## Cationic metabolite changes in gastrocnemius muscle of mice bearing Lewis lung carcinoma

Male C57BL/6J mice received subcutaneous Lewis lung carcinoma cells at 3 months of age and were studied four weeks later, when the tumor causes cachexia, a loss of muscle and body mass. Their gastrocnemius muscle was compared with that of PBS-injected controls. Polar cationic metabolites were measured by capillary electrophoresis-mass spectrometry.

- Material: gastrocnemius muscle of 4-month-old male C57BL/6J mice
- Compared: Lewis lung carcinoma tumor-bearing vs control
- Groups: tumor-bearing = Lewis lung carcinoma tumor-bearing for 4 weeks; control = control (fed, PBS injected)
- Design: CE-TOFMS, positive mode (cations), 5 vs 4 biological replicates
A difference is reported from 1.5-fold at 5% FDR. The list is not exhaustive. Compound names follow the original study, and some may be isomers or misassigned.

Of 147 compounds tested, 16 were higher and 12 lower in “tumor-bearing” than in “control”.

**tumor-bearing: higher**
name	factor
Choline	3.4×
Putrescine	2.2×
1-Methyladenosine	2.1×
N1-Acetylspermidine	2×
Thymidine	2×
N6-Methyllysine	1.9×
Lysine	1.8×
Ornithine	1.8×
ADMA	1.7×
Gly-Gly	1.7×
Uracil	1.7×
Asparagine	1.7×
Deoxycytidine	1.6×
Cytidine	1.6×
Kynurenine	1.6×
Glycerophosphocholine	1.5×

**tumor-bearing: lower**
molecule	factor
Decarboxylated S-adenosylmethionine	3.3×
Glutamic acid	2.3×
Glutathione disulfide	2.2×
S-Adenosylhomocysteine	2.2×
4-Oxoproline	2.1×
Hydroxyproline	2×
Citrulline	1.8×
1-Pyrroline-5-carboxylic acid	1.7×
N6-Formyllysine	1.6×
Pipecolic acid	1.5×
Sarcosine	1.5×
Glutathione	1.5×

Polyamine metabolism shifts, with putrescine and N1-acetylspermidine higher and decarboxylated S-adenosylmethionine, the aminopropyl donor for spermidine and spermine synthesis, lower. Glutamate, glutathione and glutathione disulfide are reduced. Many of these changes are also seen in muscle of fasted mice, pointing to a catabolic response shared with starvation, and tumor-bearing mice may also eat less.